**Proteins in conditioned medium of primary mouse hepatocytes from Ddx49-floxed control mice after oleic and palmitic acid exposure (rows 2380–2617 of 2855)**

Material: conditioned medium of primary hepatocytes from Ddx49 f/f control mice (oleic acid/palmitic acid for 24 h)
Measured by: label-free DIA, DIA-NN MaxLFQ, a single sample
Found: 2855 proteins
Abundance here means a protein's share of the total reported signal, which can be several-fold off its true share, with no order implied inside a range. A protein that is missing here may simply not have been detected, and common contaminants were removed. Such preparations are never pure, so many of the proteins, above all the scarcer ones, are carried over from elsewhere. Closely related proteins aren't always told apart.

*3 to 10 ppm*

| Gene name | Description | Usual location |
| --- | --- | --- |
| Aarsd1 | Alanyl-tRNA editing protein Aarsd1 | cytoplasm |
| Abce1 | ATP-binding cassette sub-family E member 1 | cytoplasm and mitochondrion |
| Abi1 | Abl interactor 1 | cytoplasm and nucleus |
| Acaca | Acetyl-CoA carboxylase 1 | cytoplasm and cytosol |
| Acot12 | Acetyl-coenzyme A thioesterase | cytoplasm and cytosol |
| Acot7 | Cytosolic acyl coenzyme A thioester hydrolase | cytoplasm and cytosol |
| Ado | 2-aminoethanethiol dioxygenase |  |
| Adpgk | ADP-dependent glucokinase | secreted |
| Ago3/Ago2 | Protein argonaute-3 | cytoplasm and p-body |
| Aldoc | Fructose-bisphosphate aldolase C |  |
| Arfgap1 | ADP-ribosylation factor GTPase-activating protein 1 | cytoplasm and Golgi |
| Arl6ip4 | ADP-ribosylation factor-like protein 6-interacting protein 4 | nucleus and nucleolus |
| Asph | Aspartyl/asparaginyl beta-hydroxylase | endoplasmic reticulum and sarcoplasmic reticulum membrane |
| Asrgl1 | Isoaspartyl peptidase/L-asparaginase | cytoplasm |
| Atp5if1 | ATPase inhibitor, mitochondrial | mitochondrion |
| Atp6v1c1 | V-type proton ATPase subunit C 1 | cytoplasmic vesicle and secretory vesicle |
| Atxn2 | Ataxin-2 | cytoplasm |
| Bbof1 | Basal body-orientation factor 1 | cytoplasm and cytoskeleton |
| Bdh2 | Dehydrogenase/reductase SDR family member 6 | cytoplasm |
| Bola2 | BolA-like protein 2 | cytoplasm and nucleus |
| Bzw1 | eIF5-mimic protein 2 |  |
| Cacna2d3 | Voltage-dependent calcium channel subunit alpha-2/delta-3 | membrane |
| Capg | Macrophage-capping protein | nucleus and cytoplasm |
| Capn1 | Calpain-1 catalytic subunit | cytoplasm and cell membrane |
| Catsperb | Cation channel sperm-associated auxiliary subunit beta | cell projection and cilium |
| Cd47 | Leukocyte surface antigen CD47 | cell membrane |
| Cep170 | Centrosomal protein of 170 kDa | cytoplasm and cytoskeleton |
| Cgnl1 | Cingulin-like protein 1 | cell junction and tight junction |
| Cgref1 | Cell growth regulator with EF hand domain protein 1 | secreted |
| Chd2 | Chromodomain-helicase-DNA-binding protein 2 | nucleus |
| Chd8 | Chromodomain-helicase-DNA-binding protein 8 | nucleus |
| Chmp1b2 | Charged multivesicular body protein 1B2 | cytoplasm and cytosol |
| Ciart | Circadian-associated transcriptional repressor | nucleus and pml body |
| Clstn1 | Calsyntenin-1 | postsynaptic cell membrane and endoplasmic reticulum |
| Cnot3 | CCR4-NOT transcription complex subunit 3 | nucleus and cytoplasm |
| Col28a1 | Collagen alpha-1(XXVIII) chain | secreted and extracellular space |
| Cstf3 | Cleavage stimulation factor subunit 3 | nucleus |
| Ctbp1/Ctbp2 | C-terminal-binding protein 1 | cytoplasm and nucleus |
| Cyp2c40 | Cytochrome P450 2C40 | endoplasmic reticulum and microsome membrane |
| Cyp2d9 | Cytochrome P450 2D9 | endoplasmic reticulum and microsome membrane |
| Cyp3a13 | Cytochrome P450 3A13 | endoplasmic reticulum and microsome membrane |
| Cyrib | CYFIP-related Rac1 interactor B | membrane and mitochondrion |
| D7Ertd443e | (E2-independent) E3 ubiquitin-conjugating enzyme FATS | cytoplasm and cytoskeleton |
| Ddx27 | Probable ATP-dependent RNA helicase DDX27 | nucleus and nucleolus |
| Dnajc10 | DnaJ homolog subfamily C member 10 | endoplasmic reticulum |
| Dnm1/Dnm2 | Dynamin-1 | cell membrane and membrane |
| Dtd1 | D-aminoacyl-tRNA deacylase 1 | nucleus and cytoplasm |
| Emilin2 | EMILIN-2 | secreted and extracellular space |
| Ephb4 | Ephrin type-B receptor 4 | cell membrane |
| Exosc6 | Exosome complex component MTR3 | cytoplasm and nucleus |
| Fam107b | Protein FAM107B |  |
| Fam20c | Extracellular serine/threonine protein kinase FAM20C | Golgi and secreted |
| Fam234a | Protein FAM234A | membrane |
| Fap | Prolyl endopeptidase FAP | cell surface and cell membrane |
| Fhl1 | Four and a half LIM domains protein 1 | cytoplasm and nucleus |
| Gak | Cyclin-G-associated kinase | cytoplasm and perinuclear region |
| Gbp7 | Guanylate-binding protein 7 | cytoplasmic vesicle membrane |
| Gfm2 | Ribosome-releasing factor 2, mitochondrial | mitochondrion |
| Gfpt1 | Glutamine--fructose-6-phosphate aminotransferase [isomerizing] 1 |  |
| Gldc | Glycine dehydrogenase (decarboxylating), mitochondrial | mitochondrion |
| Glg1 | Golgi apparatus protein 1 | cell membrane and Golgi |
| Gnl3 | Guanine nucleotide-binding protein-like 3 | nucleus and nucleolus |
| Gsdmc3 | Gasdermin-C3 | cytoplasm and cytosol |
| Hao1 | 2-Hydroxyacid oxidase 1 | peroxisome |
| Hcfc1 | Host cell factor 1 | nucleus and cytoplasm |
| Hmmr | Hyaluronan mediated motility receptor | cell surface and cytoplasm |
| Inf2 | Inverted formin-2 | cytoplasm and perinuclear region |
| Isoc2b | Isochorismatase domain-containing protein 2B | cytoplasm and nucleus |
| Kctd12 | BTB/POZ domain-containing protein KCTD12 | presynaptic cell membrane and postsynaptic cell membrane |
| Kiaa0319l | Dyslexia-associated protein KIAA0319-like protein | cytoplasmic granule membrane and Golgi |
| Lama3 | Laminin subunit alpha-3 | secreted and extracellular space |
| Lamb1 | Laminin subunit beta-1 | secreted and extracellular space |
| Lars1 | Leucine--tRNA ligase, cytoplasmic | cytoplasm |
| Lrp1b | Low-density lipoprotein receptor-related protein 1B | membrane |
| Map7 | Ensconsin | cytoplasm and perinuclear region |
| Mapkapk3 | MAP kinase-activated protein kinase 3 | nucleus and cytoplasm |
| Mapt | Microtubule-associated protein tau | cytoplasm and cytosol |
| Mob1b/Mob1a | MOB kinase activator 1B | cytoplasm and nucleus |
| Mprip | Myosin phosphatase Rho-interacting protein | cytoplasm and cytoskeleton |
| Mrc2 | C-type mannose receptor 2 | membrane |
| Msi2 | RNA-binding protein Musashi homolog 2 | cytoplasm |
| Mtfr1l | Mitochondrial fission regulator 1-like | mitochondrion |
| Mtif2 | Translation initiation factor IF-2, mitochondrial | mitochondrion |
| Mtss1 | Protein MTSS 1 | cytoplasm and cytoskeleton |
| Mtus1 | Microtubule-associated tumor suppressor 1 homolog | mitochondrion and Golgi |
| Ncor1 | Nuclear receptor corepressor 1 | nucleus |
| Ndufa6 | NADH dehydrogenase [ubiquinone] 1 alpha subcomplex subunit 6 | mitochondrion |
| Nfia | Nuclear factor 1 A-type | nucleus |
| Nos1 | Nitric oxide synthase 1 | cell membrane and sarcolemma |
| Nubp1 | Cytosolic Fe-S cluster assembly factor NUBP1 | cytoplasm and nucleus |
| Numa1 | Nuclear mitotic apparatus protein 1 | nucleus and nucleoplasm |
| Pals2 | Protein PALS2 | membrane |
| Pdxdc1 | Pyridoxal-dependent decarboxylase domain-containing protein 1 |  |
| Pfdn1 | Prefoldin subunit 1 |  |
| Pkp1 | Plakophilin-1 | nucleus and cytoplasm |
| Pnpt1 | Polyribonucleotide nucleotidyltransferase 1, mitochondrial | cytoplasm and mitochondrion |
| Ptpa | Serine/threonine-protein phosphatase 2A activator | cytoplasm and nucleus |
| Ptprd | Receptor-type tyrosine-protein phosphatase delta | membrane |
| Rap1gds1 | Rap1 GTPase-GDP dissociation stimulator 1 | cytoplasm and cytosol |
| Rbks | Ribokinase | cytoplasm and nucleus |
| Rcn1 | Reticulocalbin-1 | endoplasmic reticulum |
| Rnf114 | E3 ubiquitin-protein ligase RNF114 | cytoplasm and nucleus |
| Rtn3 | Reticulon-3 | endoplasmic reticulum and Golgi |
| Sart3 | Spliceosome associated factor 3, U4/U6 recycling protein | nucleus and nucleoplasm |
| Scn2a | Sodium channel protein type 2 subunit alpha | cell membrane |
| Sik3 | Serine/threonine-protein kinase SIK3 | cytoplasm |
| Slc25a1 | Tricarboxylate transport protein, mitochondrial | mitochondrion |
| Snip1 | Smad nuclear-interacting protein 1 | nucleus |
| Snrnp40 | U5 small nuclear ribonucleoprotein 40 kDa protein | nucleus |
| Son | Protein SON | nucleus |
| Speg | Striated muscle-specific serine/threonine-protein kinase | nucleus |
| Srp68 | Signal recognition particle subunit SRP68 | cytoplasm and nucleus |
| Suco | SUN domain-containing ossification factor | rough endoplasmic reticulum membrane |
| Sult1b1 | Sulfotransferase 1B1 | cytoplasm |
| Sult1c1 | Sulfotransferase 1C1 | cytoplasm |
| Supt6h | Transcription elongation factor SPT6 | nucleus |
| Synrg | Synergin gamma | cytoplasm and cytosol |
| Tbcb | Tubulin-folding cofactor B | cytoplasm and cytoskeleton |
| Tom1 | Target of Myb1 membrane trafficking protein | cytoplasm and endosome membrane |
| Trip10 | Cdc42-interacting protein 4 | cytoplasm and cytoskeleton |
| Trnt1 | CCA tRNA nucleotidyltransferase 1, mitochondrial | mitochondrion and cytoplasm |
| Trrap | Transformation/transcription domain-associated protein | nucleus |
| Tubb5/Tubb2a/Tubb3 | Tubulin beta-5 chain | cytoplasm and cytoskeleton |
| Txlna | Alpha-taxilin |  |
| Txlng | Gamma-taxilin | nucleus and cytoplasm |
| Uba5 | Ubiquitin-like modifier-activating enzyme 5 | cytoplasm and nucleus |
| Ube2e1/Ube2e2 | Ubiquitin-conjugating enzyme E2 E1 | nucleus |
| Ugt1a9 | UDP-glucuronosyltransferase 1A9 | endoplasmic reticulum |
| Ugt2a3 | UDP-glucuronosyltransferase 2A3 | membrane |
| Upf2 | Regulator of nonsense transcripts 2 | cytoplasm and perinuclear region |
| Vps29 | Vacuolar protein sorting-associated protein 29 | cytoplasm and membrane |
| Vta1 | Vacuolar protein sorting-associated protein VTA1 homolog | cytoplasm and endosome membrane |
| Wars1 | Tryptophan--tRNA ligase, cytoplasmic | cytoplasm |
| Wbp11 | WW domain-binding protein 11 | nucleus and cytoplasm |
| Wdr77 | Methylosome protein WDR77 | nucleus and cytoplasm |
| Wtap | Pre-mRNA-splicing regulator WTAP | nucleus and nucleoplasm |
| Zc3h4 | Zinc finger CCCH domain-containing protein 4 | chromosome |
| Zc3hc1 | Zinc finger C3HC-type protein 1 | nucleus |
| Znf142 | Zinc finger protein 142 | nucleus |
| Znf507 | Zinc finger protein 507 | nucleus |
| Znf592 | Zinc finger protein 592 | nucleus |

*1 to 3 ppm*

| Gene name | Description | Usual location |
| --- | --- | --- |
| Aamdc | Mth938 domain-containing protein | cytoplasm |
| Aff4 | AF4/FMR2 family member 4 | nucleus and chromosome |
| Ap3m1 | AP-3 complex subunit mu-1 | Golgi and cytoplasmic vesicle membrane |
| Asah2 | Neutral ceramidase | cell membrane and membrane raft |
| Atg7 | Ubiquitin-like modifier-activating enzyme ATG7 | cytoplasm and preautophagosomal structure |
| Blm | RecQ-like DNA helicase BLM | nucleus |
| Cavin1 | Caveolae-associated protein 1 | membrane and caveola |
| Cdh6 | Cadherin-6 | cell membrane |
| Cdv3 | Protein CDV3 | cytoplasm |
| Cep250 | Centrosome-associated protein CEP250 | cytoplasm and perinuclear region |
| Chmp2a | Charged multivesicular body protein 2a | late endosome membrane and cytoplasm |
| Clpb | Mitochondrial disaggregase | mitochondrion |
| Cmc1 | COX assembly mitochondrial protein homolog | mitochondrion |
| Cnot1 | CCR4-NOT transcription complex subunit 1 | cytoplasm and p-body |
| Cnot7 | CCR4-NOT transcription complex subunit 7 | nucleus and cytoplasm |
| Dusp3 | Dual specificity protein phosphatase 3 | nucleus and cytoplasm |
| Eefsec | Selenocysteine-specific elongation factor | cytoplasm and nucleus |
| Eml2 | Echinoderm microtubule-associated protein-like 2 | cytoplasm and cytoskeleton |
| Erlec1 | Endoplasmic reticulum lectin 1 | endoplasmic reticulum |
| Ext1 | Exostosin-1 | Golgi and endoplasmic reticulum |
| Farp1 | FERM, ARHGEF and pleckstrin domain-containing protein 1 | cell membrane and synapse |
| Fkbp15 | FK506-binding protein 15 | cytoplasm and cell projection |
| Fkbp9 | Peptidyl-prolyl cis-trans isomerase FKBP9 | endoplasmic reticulum |
| Flt1 | Vascular endothelial growth factor receptor 1 | cell membrane and endosome |
| Galnt1 | Polypeptide N-acetylgalactosaminyltransferase 1 | Golgi and secreted |
| Gatad2b | Transcriptional repressor p66-beta | nucleus and chromosome |
| Gch1 | GTP cyclohydrolase 1 | cytoplasm and nucleus |
| Gcn1 | Stalled ribosome sensor GCN1 | cytoplasm |
| Gid8 | Glucose-induced degradation protein 8 homolog | cytoplasm and nucleus |
| Glipr2 | Golgi-associated plant pathogenesis-related protein 1 | Golgi |
| Gmps | GMP synthase [glutamine-hydrolyzing] | cytoplasm and cytosol |
| Golga2 | Golgin subfamily A member 2 | Golgi and endoplasmic reticulum |
| Grwd1 | Glutamate-rich WD repeat-containing protein 1 | nucleus and nucleolus |
| Hectd3 | E3 ubiquitin-protein ligase HECTD3 | cytoplasm and perinuclear region |
| Hook3 | Protein Hook homolog 3 | cytoplasm and cytoskeleton |
| Hspbp1 | Hsp70-binding protein 1 |  |
| Hycc1 | Hyccin | cytoplasm and cytosol |
| Ilkap | Integrin-linked kinase-associated serine/threonine phosphatase 2C | cytoplasm |
| Jup | Junction plakoglobin | cell junction and adherens junction |
| Loxl2 | Lysyl oxidase homolog 2 | secreted and extracellular space |
| Ly96 | Lymphocyte antigen 96 | secreted and extracellular space |
| Lypla2 | Acyl-protein thioesterase 2 | cytoplasm |
| Marcksl1 | MARCKS-related protein | cytoplasm and cytoskeleton |
| Msh6 | DNA mismatch repair protein Msh6 | nucleus and chromosome |
| Myo9b | Unconventional myosin-IXb | cytoplasm and cell cortex |
| Myrfl | Myelin regulatory factor-like protein | membrane |
| Naprt | Nicotinate phosphoribosyltransferase | cytoplasm and cytosol |
| Nemf | Ribosome quality control complex subunit NEMF | cytoplasm and cytosol |
| Nenf | Neudesin | secreted and extracellular space |
| Niban2 | Protein Niban 2 | cytoplasm and cytosol |
| Nup43 | Nucleoporin Nup43 | chromosome and centromere |
| Palld | Palladin | cytoplasm and cytoskeleton |
| Pam | Peptidyl-glycine alpha-amidating monooxygenase | cytoplasmic vesicle and secretory vesicle membrane |
| Pcm1 | Pericentriolar material 1 protein | cytoplasm and cytoskeleton |
| Pfkp | ATP-dependent 6-phosphofructokinase, platelet type | cytoplasm |
| Pitrm1 | Presequence protease, mitochondrial | mitochondrion |
| Plcl2 | Inactive phospholipase C-like protein 2 | cytoplasm |
| Ppil3 | Peptidyl-prolyl cis-trans isomerase-like 3 |  |
| Ppl | Periplakin | cell junction and desmosome |
| Ppp2r5e | Serine/threonine-protein phosphatase 2A 56 kDa regulatory subunit epsilon isoform | cytoplasm |
| Prss23 | Serine protease 23 | secreted |
| Ptk2 | Focal adhesion kinase 1 | cell junction and focal adhesion |
| Radx | RPA-related protein RADX | chromosome |
| Ranbp2 | E3 SUMO-protein ligase RanBP2 | nucleus and nuclear pore complex |
| Ranbp3 | Ran-binding protein 3 | cytoplasm and nucleus |
| Rapgef2 | Rap guanine nucleotide exchange factor 2 | cytoplasm and perinuclear region |
| Rbm25 | RNA-binding protein 25 | nucleus and cytoplasm |
| Rbm27 | RNA-binding protein 27 | cytoplasm and nucleus |
| Rcc1 | Regulator of chromosome condensation | nucleus and chromosome |
| Rcn2 | Reticulocalbin-2 | endoplasmic reticulum |
| Rhog | Rho-related GTP-binding protein RhoG | cell membrane |
| Rtn4 | Reticulon-4 | endoplasmic reticulum and cell membrane |
| Sacs | Sacsin | cytoplasm |
| Sec23ip | SEC23-interacting protein | cytoplasmic vesicle and copii-coated vesicle membrane |
| Selenbp2 | Selenium-binding protein 2 | nucleus and cytoplasm |
| Smc1a | Structural maintenance of chromosomes protein 1A | nucleus and chromosome |
| Snx1 | Sorting nexin-1 | endosome membrane and Golgi |
| Stab2 | Stabilin-2 | cytoplasm and cell membrane |
| Tat | Tyrosine aminotransferase |  |
| Tia1/Tial1 | Cytotoxic granule associated RNA binding protein TIA1 | nucleus and cytoplasm |
| Tom1l1 | TOM1-like protein 1 | Golgi and endosome membrane |
| Tor1aip1 | Torsin-1A-interacting protein 1 | nucleus |
| Tpcn1 | Two pore calcium channel protein 1 | lysosome and endosome membrane |
| Tsku | Tsukushi | secreted |
| U2af1 | Splicing factor U2AF 35 kDa subunit | nucleus |
| Ube2v2 | Ubiquitin-conjugating enzyme E2 variant 2 |  |
| Ubl4a | Ubiquitin-like protein 4A | cytoplasm and cytosol |
| Unc45a | Protein unc-45 homolog A | cytoplasm and perinuclear region |
| Upf1 | Regulator of nonsense transcripts 1 | cytoplasm and p-body |
| Usp39 | Ubiquitin carboxyl-terminal hydrolase 39 | nucleus |
| Vac14 | Protein VAC14 homolog | endosome membrane and microsome membrane |
| Washc1 | WASH complex subunit 1 | early endosome membrane and recycling endosome membrane |
| Washc4 | WASH complex subunit 4 | early endosome |
| Xrcc6 | X-ray repair cross-complementing protein 6 | nucleus and chromosome |
| Znf326 | DBIRD complex subunit ZNF326 | nucleus |
| Znf598 | E3 ubiquitin-protein ligase ZNF598 | cytoplasm and cytosol |
| Zranb2 | Zinc finger Ran-binding domain-containing protein 2 | nucleus |